== NAA10, N-terminal amino-acid N(alpha)-acetyltransferase NatA, Sus scrofa [K7GKC7] ==

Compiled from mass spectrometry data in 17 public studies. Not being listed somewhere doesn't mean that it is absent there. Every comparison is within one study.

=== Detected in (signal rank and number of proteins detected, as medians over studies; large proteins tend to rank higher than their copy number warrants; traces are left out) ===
pancreatic ductal organoids — rank 1500 of 8300 (1 study)
endometrium — rank 1300 of 5100 (1 study)
left ventricle — rank 1500 of 5000 (1 study)
left atrium — rank 1600 of 5200 (1 study)
right ventricle — rank 1700 of 5000 (1 study)
right atrium — rank 1800 of 5200 (1 study)
pancreas — rank 2200 of 6500 (2 studies, 2100 to 2300)
IPEC-J2 cells (Sus scrofa with Salmonella enterica) — rank 1300 of 2100 (1 study)
IPEC-J2 cells — rank 1400 of 2000 (1 study)
granulosa cells — rank 1800 of 3700 (2 studies, 1500 to 2200)
airway leukocytes — rank 1500 of 2400 (1 study)
liver — rank 2400 of 5600 (1 study)
cerebral cortex — rank 2200 of 4600 (1 study)
anterior pituitary cells — rank 2700 of 6400 (1 study)
longissimus dorsi muscle — rank 2400 of 5100 (1 study)
peripheral blood mononuclear cells — rank 1900 of 2800 (1 study)
caudate nucleus — rank 2600 of 5100 (1 study)
lung — rank 2900 of 6100 (1 study)
lung — rank 2900 of 4600 (1 study)

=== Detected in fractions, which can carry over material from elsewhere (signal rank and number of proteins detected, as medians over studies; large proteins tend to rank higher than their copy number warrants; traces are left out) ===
breast, decellularized extracellular matrix — rank 380 of 1300 (1 study)